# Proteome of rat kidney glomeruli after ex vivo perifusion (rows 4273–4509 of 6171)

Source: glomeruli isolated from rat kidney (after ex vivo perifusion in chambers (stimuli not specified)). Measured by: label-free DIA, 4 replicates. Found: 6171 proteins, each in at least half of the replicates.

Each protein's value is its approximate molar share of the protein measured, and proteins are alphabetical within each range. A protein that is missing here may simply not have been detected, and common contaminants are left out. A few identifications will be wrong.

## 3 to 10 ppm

| gene | accession | description |
| --- | --- | --- |
| Abhd1 | Q5RK23 | Protein ABHD1 |
| Acot7 | Q64559 | Cytosolic acyl coenzyme A thioester hydrolase |
| Afg1l | Q32PX9 | AFG1-like ATPase |
| Alg11 | D3ZCQ2 | GDP-Man:Man(3)GlcNAc(2)-PP-Dol alpha-1,2-mannosyltransferase |
| Apon | A6KSB3 | Apolipoprotein N |
| Bri3bp | A0A8I6AHD0 | Bri3 binding protein |
| Brix1 | Q4QQT6 | Ribosome biogenesis protein BRX1 homolog |
| Cdc42ep2 | Q5PQP4 | Cdc42 effector protein 2 |
| Cdh6 | P55280 | Cadherin-6 |
| Cnot2 | A0A0G2KB82 | CCR4-NOT transcription complex, subunit 2 |
| Cox18 | D4A568 | Cytochrome c oxidase assembly factor COX18 |
| Cpne2 | F1M1L9 | Copine 2 |
| Cstf3 | F1M4W7 | Cleavage stimulation factor subunit 3 |
| Ctnna3 | A0A0G2JX81 | Catenin alpha 3 |
| Cux1 | P53565 | Homeobox protein cut-like 1 |
| Cyp27a1 | P17178 | Sterol 26-hydroxylase, mitochondrial |
| Ddx41 | A6KAR2 | RNA helicase |
| Dgat1 | Q9ERM3 | Diacylglycerol O-acyltransferase 1 |
| Dock8 | A0A8I6A829 | Dedicator of cytokinesis 8 |
| Fip1l1 | Q5U317 | Pre-mRNA 3'-end-processing factor FIP1 |
| Gale | P18645 | UDP-glucose 4-epimerase |
| Gpc6 | A0A096MJY1 | Glypican 6 |
| Gramd4 | A0A8I6GKJ8 | GRAM domain containing 4 |
| Itsn1 | Q9WVE9 | Intersectin-1 |
| KIAA0319l | F1M4J1 | Dyslexia susceptibility 2-like |
| Lgals2 | Q9Z144 | Galectin-2 |
| Lratd2 | D3ZV96 | LRAT domain containing 2 |
| Med21 | D4AA11 | Mediator of RNA polymerase II transcription subunit 21 |
| Metap1 | D3ZE72 | Methionine aminopeptidase |
| Mrc2 | Q4TU93 | C-type mannose receptor 2 |
| Nme6 | O88426 | Nucleoside diphosphate kinase 6 |
| Pih1d1 | Q4V7F5 | PIH1 domain-containing protein 1 |
| Prune1 | Q6AYG3 | Exopolyphosphatase PRUNE1 |
| Pum1 | D3Z8L5 | Pumilio homolog 1 |
| Rbmx2 | B0BN49 | RNA-binding motif protein, X-linked 2 |
| Recql | Q6AYJ1 | ATP-dependent DNA helicase Q1 |
| Serpinb1a | Q4G075 | Leukocyte elastase inhibitor A |
| Sgk2 | Q8R4U9 | Serine/threonine-protein kinase Sgk2 |
| Shpk | A6HGI8 | Sedoheptulokinase |
| Tysnd1 | B1H261 | Peroxisomal leader peptide-processing protease |
| Ube2o | A0A8I6A0W6 | Ubiquitin-conjugating enzyme E2O |
| Zhx2 | Q80VX4 | Zinc fingers and homeoboxes protein 2 |

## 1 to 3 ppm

| gene | accession | protein |
| --- | --- | --- |
| Abcf3 | Q66H39 | ATP-binding cassette sub-family F member 3 |
| Abhd4 | A0A8I6ADA8 | Abhydrolase domain containing 4, N-acyl phospholipase B |
| Adgra2 | D4ADC7 | Adhesion G protein-coupled receptor A2 |
| Adi1 | Q562C9 | Acireductone dioxygenase |
| Akt2 | P47197 | RAC-beta serine/threonine-protein kinase |
| Alkbh5 | D3ZKD3 | RNA demethylase ALKBH5 |
| Amfr | A0A0G2K437 | Autocrine motility factor receptor |
| Ankhd1 | A0A0G2K916 | Eukaryotic translation initiation factor 4E binding protein 3 |
| Antxr2 | A0A8I6A6B8 | Anthrax toxin receptor |
| Aoc3 | O08590 | Amine oxidase [copper-containing] 3 |
| Appl2 | B4F779 | DCC-interacting protein 13-beta |
| Arfgap1 | Q62848 | ADP-ribosylation factor GTPase-activating protein 1 |
| Arhgap23 | F1M2D4 | Rho GTPase activating protein 23 |
| Arhgap28 | F1M332 | Rho GTPase activating protein 28 |
| Arhgap29 | Q5PQJ5 | Rho GTPase-activating protein 29 |
| Arhgef28 | P0C6P5 | Rho guanine nucleotide exchange factor 28 |
| Atxn10 | Q9ER24 | Ataxin-10 |
| Bag2 | B0BN74 | BAG cochaperone 2 |
| Bcar1 | Q63767 | Breast cancer anti-estrogen resistance protein 1 |
| Bin2 | Q68FR2 | Bridging integrator 2 |
| Bloc1s5 | B2GV52 | Biogenesis of lysosome-related organelles complex 1 subunit 5 |
| Bmi1 | A6JM95 | Polycomb complex protein BMI-1 |
| Brd7 | A0A0G2JTM7 | Bromodomain containing 7 |
| Bzw2 | Q9WTT7 | eIF5-mimic protein 1 |
| C5 | P08650 | Complement C5 |
| Camk1d | A0A8I6AUH0 | Calcium/calmodulin-dependent protein kinase ID |
| Casp6 | O35397 | Caspase-6 |
| Cc2d1b | Q5FVK6 | Coiled-coil and C2 domain-containing protein 1B |
| Cdc73 | Q4V8C8 | Parafibromin |
| Cdh13 | Q8R490 | Cadherin 13 |
| Cdk6 | F1MA87 | Cyclin-dependent kinase 6 |
| Celf1 | Q4QQT3 | CUGBP Elav-like family member 1 |
| Cers5 | A0A8I6AV69 | Ceramide synthase 5 |
| Clec3b | D3ZUU6 | C-type lectin domain family 3, member B |
| Cog5 | A0A0G2K9P5 | Conserved oligomeric Golgi complex subunit 5 |
| Cog6 | Q68FP9 | Conserved oligomeric Golgi complex subunit 6 |
| Coq10a | A0A0G2JYY6 | Coenzyme Q10A |
| Cstf1 | Q5BJQ6 | Cleavage stimulation factor subunit 1 |
| Ctr9 | G3V897 | CTR9 homolog, Paf1/RNA polymerase II complex component |
| Cwf19l1 | D3Z863 | CWF19-like protein 1 |
| Cyp2s1 | D4A820 | Cytochrome P450 |
| Cyp2t1 | A0A0G2K2P4 | Cytochrome P450, family 2, subfamily t, polypeptide 1 |
| Daam1 | A0A8I6GM04 | Dishevelled associated activator of morphogenesis 1 |
| Dcaf11 | Q5M9G8 | DDB1- and CUL4-associated factor 11 |
| Dera | F1M1H0 | deoxyribose-phosphate aldolase |
| Dip2c | D3ZZB0 | Disco-interacting protein 2 homolog C |
| Dmd | P11530 | Dystrophin |
| Dnaja4 | Q4QR73 | DnaJ (Hsp40) homolog, subfamily A, member 4 |
| Dst | A0A8I5ZQD4 | Dystonin |
| Dtnbp1 | Q5M834 | Dysbindin |
| Dusp23 | D3ZRL3 | protein-tyrosine-phosphatase |
| Eif2b3 | P70541 | Translation initiation factor eIF2B subunit gamma |
| ENSRNOG00000068816 | A0A8I6AF38 | Large ribosomal subunit protein mL50 |
| Entpd4 | A0A0G2JX61 | Ectonucleoside triphosphate diphosphohydrolase 4 |
| Epm2aip1 | F1M471 | EPM2A interacting protein 1 |
| Etnk1 | D3ZXB8 | ethanolamine kinase |
| F10 | Q63207 | Coagulation factor X |
| Fam114a1l1 | D4A5F0 | Family with sequence similarity 114, member A1-like 1 |
| Fat1 | A0A0G2K5L1 | FAT atypical cadherin 1 |
| Fgf1 | P61149 | Fibroblast growth factor 1 |
| Foxk1 | D3ZU55 | Forkhead box K1 |
| Fryl | A0A8I5ZTH4 | FRY like transcription coactivator |
| G4 | Q6MG51 | Uncharacterized protein C6orf47 homolog |
| Gadd45gip1 | Q5XJW2 | Large ribosomal subunit protein mL64 |
| Gas2 | G3V857 | Growth arrest-specific 2 |
| Gask1b | Q6P7B4 | Golgi-associated kinase 1B |
| Gcc2 | D3ZZL9 | GRIP and coiled-coil domain-containing protein 2 |
| Ggh | Q62867 | Gamma-glutamyl hydrolase |
| Glb1l2 | A0A8I6ARG8 | Beta-galactosidase |
| Gmppb | D4A746 | GDP-mannose pyrophosphorylase B |
| Gnpat | Q9ES71 | Dihydroxyacetone phosphate acyltransferase |
| Gpam | P97564 | Glycerol-3-phosphate acyltransferase 1, mitochondrial |
| Gpr89b | F1LTD0 | G protein-coupled receptor 89B |
| Gpx2 | P83645 | Glutathione peroxidase 2 |
| Gtf3c1 | Q63505 | General transcription factor 3C polypeptide 1 |
| Guf1 | D3ZHF8 | GTP binding elongation factor GUF1 |
| Hebp1 | B4F7C7 | Heme-binding protein 1 |
| Hectd3 | F1LVZ9 | HECT domain E3 ubiquitin protein ligase 3 |
| Heg1 | A0A8I6AEF2 | Heart development protein with EGF-like domains 1 |
| Hpn | Q05511 | Serine protease hepsin |
| Igf2bp2 | D3ZWZ6 | Insulin-like growth factor 2 mRNA binding protein 2 |
| Igg-2a | P20760 | Ig gamma-2A chain C region |
| Ilkap | Q9Z1Z6 | Integrin-linked kinase-associated serine/threonine phosphatase 2C |
| Irgq | A0A8I5ZUT2 | Immunity-related GTPase Q |
| Isy1 | Q6AYB3 | Pre-mRNA-splicing factor ISY1 homolog |
| Itfg1 | Q8R4E1 | T-cell immunomodulatory protein |
| Itpr2 | P29995 | Inositol 1,4,5-trisphosphate-gated calcium channel ITPR2 |
| Ivns1abp | A0A0G2K427 | Influenza virus NS1A binding protein |
| Iws1 | Q3SWT4 | Protein IWS1 homolog |
| Kat2b | A0A8I5Y222 | Histone acetyltransferase |
| Kl | Q9Z2Y9 | Klotho |
| Larp4 | A0A8I5ZLN6 | La ribonucleoprotein 4 |
| Las1l | A0A096MJM8 | LAS1-like, ribosome biogenesis factor |
| Llgl1 | Q8K4K5 | Lethal(2) giant larvae protein homolog 1 |
| LOC100911413 | F1LVL9 | Scavenger receptor cysteine-rich domain-containing protein DMBT1 |
| Lysmd2 | A0A8J8XSR6 | LysM and putative peptidoglycan-binding domain-containing protein 2 |
| Lzts3 | Q8K1Q4 | Leucine zipper putative tumor suppressor 3 |
| Maea | Q5RKJ1 | E3 ubiquitin-protein transferase MAEA |
| Me1 | P13697 | NADP-dependent malic enzyme |
| Mlst8 | Q9Z2K5 | Target of rapamycin complex subunit LST8 |
| Morf4l2 | Q6QI89 | Mortality factor 4-like protein 2 |
| Mpdz | O55164 | Multiple PDZ domain protein |
| Msmo1 | O35532 | Methylsterol monooxygenase 1 |
| Mta1 | Q62599 | Metastasis-associated protein MTA1 |
| Mthfr | A0A8I6A4C5 | Methylenetetrahydrofolate reductase |
| Naalad2 | D4A2Y7 | N-acetylated alpha-linked acidic dipeptidase 2 |
| Nifk | Q5RJM0 | MKI67 FHA domain-interacting nucleolar phosphoprotein |
| Nob1 | Q6VEU1 | RNA-binding protein NOB1 |
| Nosip | D3ZH12 | Nitric oxide synthase-interacting protein |
| Nsun4 | D4A099 | 5-methylcytosine rRNA methyltransferase NSUN4 |
| Nudt4 | Q99MY2 | Diphosphoinositol polyphosphate phosphohydrolase 2 |
| Ogfr | Q9QXY4 | Opioid growth factor receptor |
| Ogn | D3ZVB7 | Mimecan |
| Osbpl3 | A0A8I6GM73 | Oxysterol-binding protein |
| P16391 | P16391 | RT1 class I histocompatibility antigen, AA alpha chain |
| P2rx4 | P51577 | P2X purinoceptor 4 |
| Pacsin1 | Q9Z0W5 | Protein kinase C and casein kinase substrate in neurons protein 1 |
| Papss2 | B5DFH4 | 3'-phosphoadenosine 5'-phosphosulfate synthase 2 |
| Pde6d | D3ZRD3 | Retinal rod rhodopsin-sensitive cGMP 3',5'-cyclic phosphodiesterase subunit delta |
| Pdk1 | Q63065 | [Pyruvate dehydrogenase (acetyl-transferring)] kinase isozyme 1, mitochondrial |
| Pes1 | Q3B8N8 | Pescadillo homolog |
| Pex1 | D3ZZB2 | Peroxisomal ATPase PEX1 |
| Pex10 | D3ZC81 | RING-type E3 ubiquitin transferase |
| Pex19 | Q9QYU1 | Peroxisomal biogenesis factor 19 |
| Pex26 | A6ILB8 | Peroxisomal biogenesis factor 26 |
| Pfkp | P47860 | ATP-dependent 6-phosphofructokinase, platelet type |
| Pgghg | D3ZY02 | Protein-glucosylgalactosylhydroxylysine glucosidase |
| Pithd1 | A0A8I6AJ04 | PITH domain containing 1 |
| Pkd2 | D4A5F1 | Polycystin-2 |
| Polb | P06766 | DNA polymerase beta |
| Pold2 | Q6AXY4 | DNA polymerase delta subunit 2 |
| Ppil3 | Q812D3 | Peptidyl-prolyl cis-trans isomerase-like 3 |
| Ppp2r5c | D4A1A5 | Serine/threonine-protein phosphatase 2A 56 kDa regulatory subunit |
| Prpf38a | D3ZGL5 | Pre-mRNA-splicing factor 38A |
| Prps2 | P09330 | Ribose-phosphate pyrophosphokinase 2 |
| Ptprg | F1LP13 | protein-tyrosine-phosphatase |
| Ptprm | A0A0G2K8V0 | protein-tyrosine-phosphatase |
| Qng1 | F7FM32 | Queuosine 5'-phosphate N-glycosylase/hydrolase |
| Rabgef1 | A0A8I6ABA8 | RAB guanine nucleotide exchange factor 1 |
| Rabggta | Q08602 | Geranylgeranyl transferase type-2 subunit alpha |
| Ralgdsl1 | D3ZS31 | Ral guanine nucleotide dissociation stimulator,-like 1 |
| Rbks | A0A8I6G4T5 | Ribokinase |
| Rbm5 | B2GV05 | RNA-binding protein 5 |
| Rbpms2 | B5DFF2 | RNA binding protein, mRNA processing factor 2 |
| Rcc1l | D4AE90 | RCC1 like |
| Rcn3 | I6L9G5 | Reticulocalbin-3 |
| Reps1 | A0A8I6GJC5 | RALBP1 associated Eps domain containing 1 |
| Rhbdd1 | Q4V8F3 | Rhomboid-related protein 4 |
| Rnf113a2 | Q67ER1 | Ring finger protein 113A2 |
| Rnf114 | Q6J2U6 | E3 ubiquitin-protein ligase RNF114 |
| RT1-CE10 | A0A0G2K1E1 | RT1 class Ia, locus A1 |
| S100a9 | P50116 | Protein S100-A9 |
| Scfd2 | Q5U2R9 | Sec1 family domain containing 2 |
| Scrn2 | Q6AYR8 | Secernin-2 |
| Sirt5 | Q68FX9 | NAD-dependent protein deacylase sirtuin-5, mitochondrial |
| Slc13a2 | P70545 | Solute carrier family 13 member 2 |
| Slc1a4 | A6JQ21 | Amino acid transporter |
| Slc27a1 | P97849 | Long-chain fatty acid transport protein 1 |
| Slc5a9 | A0A0G2JY02 | Solute carrier family 5 member 9 |
| Slit2 | Q9WVC1 | Slit homolog 2 protein |
| Smarcd3 | A0A8I5ZQQ2 | SWI/SNF related, matrix associated, actin dependent regulator of chromatin, subfamily d, member 3 |
| Snip1 | Q5M9G6 | Smad nuclear interacting protein 1 |
| Snrk | Q63553 | SNF-related serine/threonine-protein kinase |
| Snx33 | D4A3X7 | Sorting nexin |
| Sort1 | O54861 | Sortilin |
| Sp1 | Q01714 | Transcription factor Sp1 |
| Spg21 | Q5XIC4 | Maspardin |
| Sptbn2 | Q9QWN8 | Spectrin beta chain, non-erythrocytic 2 |
| Stag2 | D3ZXT2 | Cohesin subunit SA |
| Sting1 | F1M391 | Stimulator of interferon genes protein |
| Synrg | Q9JKC9 | Synergin gamma |
| Szrd1 | Q5XIA2 | SUZ RNA-binding domain-containing |
| Tatdn1 | A0A8I6AHP3 | Deoxyribonuclease TATDN1 |
| Tbce | Q5FVQ9 | Tubulin-specific chaperone E |
| Tbcel | Q5PQJ7 | Tubulin-specific chaperone cofactor E-like protein |
| Tgfb1 | P17246 | Transforming growth factor beta-1 proprotein |
| Tmem209 | Q68FR5 | Transmembrane protein 209 |
| Tmem245 | D3ZXD8 | Transmembrane protein 245 |
| Tmem63a | A0A0G2JVY4 | Transmembrane protein 63a |
| Tmem9 | A6ICH5 | Tmem9 protein |
| Tpd52l1 | F7FE56 | TPD52 like 1 |
| Traf7 | A0A8I6A9T1 | TNF receptor associated factor 7 |
| Tsku | Q6QMY6 | Tsukushi |
| Tspan33 | D3Z967 | Tetraspanin |
| Tubgcp3 | A0A0G2JUU7 | Tubulin, gamma complex associated protein 3 |
| Tyk2 | D3ZD03 | Tyrosine-protein kinase |
| Ube4a | Q6P7A2 | Ubiquitin conjugation factor E4 A |
| Use1 | A0A8I6A1D9 | Vesicle transport protein USE1 |
| Usp24 | F1LSM0 | ubiquitinyl hydrolase 1 |
| Usp47 | F1MAA1 | Ubiquitin carboxyl-terminal hydrolase 47 |
| Vps37c | B5DFF4 | VPS37C subunit of ESCRT-I |
| Wrnip1 | Q8CG07 | ATPase WRNIP1 |
| Zbtb7a | Q9QZ48 | Zinc finger and BTB domain-containing protein 7A |
| Zc3h7b | A0A8I5ZUE7 | Zinc finger CCCH-type containing 7B |
| Zfp800 | D3ZPQ4 | Zinc finger protein 800 |